## Arabidopsis thaliana FZL Probable transmembrane GTPase FZO-like, chloroplastic

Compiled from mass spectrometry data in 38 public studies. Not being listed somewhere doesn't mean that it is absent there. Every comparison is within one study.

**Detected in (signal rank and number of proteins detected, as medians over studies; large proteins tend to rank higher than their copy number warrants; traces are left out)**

- leaf epidermis; no. 1100 of 3700 (1 study)
- leaf epidermis (Arabidopsis thaliana with Fusarium graminearum); no. 1400 of 3600 (1 study)
- shoot; no. 1600 of 4400 (5 studies, 1300 to 2100)
- rosette; no. 1800 of 4600 (2 studies, 1700 to 1900)
- leaf; no. 1600 of 3200 (6 studies, 970 to 2800)
- seedling; no. 1900 of 4300 (11 studies, middle half 1500 to 2200)
- whole plant; no. 2300 of 4500 (4 studies, 2200 to 7000)
- seed; no. 4300 of 7800 (1 study)

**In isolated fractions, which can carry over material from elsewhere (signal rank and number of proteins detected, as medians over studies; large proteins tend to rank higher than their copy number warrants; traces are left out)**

- leaf, chloroplasts; no. 57 of 1400 (1 study)
- thylakoid, stroma lamellae; no. 67 of 410 (1 study)
- leaf, thylakoid BN-PAGE band 1; no. 90 of 460 (1 study)
- leaf, thylakoid BN-PAGE band 2; no. 120 of 440 (1 study)
- leaf, thylakoid membranes; no. 200 of 1100 (1 study)
- shoot, thylakoids; no. 350 of 2600 (1 study)
- chloroplasts; no. 880 of 3700 (1 study)

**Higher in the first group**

- whole seedlings of Arabidopsis thaliana Col-0 grown 3 days in the dark; 72 h white light vs 0 h (etiolated): 2.4-fold (n=3)
- whole seedlings of Arabidopsis thaliana Col-0 grown 3 days in the dark; 96 h white light vs 0 h (etiolated): 2.5-fold (n=3)
- 3-day-old Arabidopsis thaliana seedlings; heterozygous uS10c deletion vs wild type: 2.6-fold (n=3)

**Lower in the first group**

- leaves of 28-day-old Arabidopsis thaliana plants; pNHP2 line vs wild type: 1.6-fold (n=3)
- seeds of Arabidopsis thaliana accession Cvi-0 vs seeds of Arabidopsis thaliana accession Col-0; Cvi-0 vs Col-0, imbibed seeds, monosomal fraction: 3.3-fold (n=3)
- seeds of Arabidopsis thaliana accession Cvi-0 vs seeds of Arabidopsis thaliana accession Col-0; Cvi-0 vs Col-0, imbibed seeds, polysomal fraction: 2-fold (n=3)
- seedlings of Arabidopsis thaliana Col-0; 150 mM NaCl for 2 days vs untreated, in Col-0: 1.8-fold (n=3)
- 6-day-old Arabidopsis thaliana Col-0 seedlings; lincomycin vs untreated, in Col-0: 9.5-fold (n=3)
- 6-day-old Arabidopsis thaliana gun1-102 mutant seedlings; lincomycin vs untreated, in gun1-102 mutant: 4-fold (n=3)

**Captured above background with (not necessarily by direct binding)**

- anti-GFP pull-downs from three-week-old Arabidopsis thaliana plants; SWP73B-YFP pull-down vs YFP-only control: quantified only in SWP73B bait (n=6)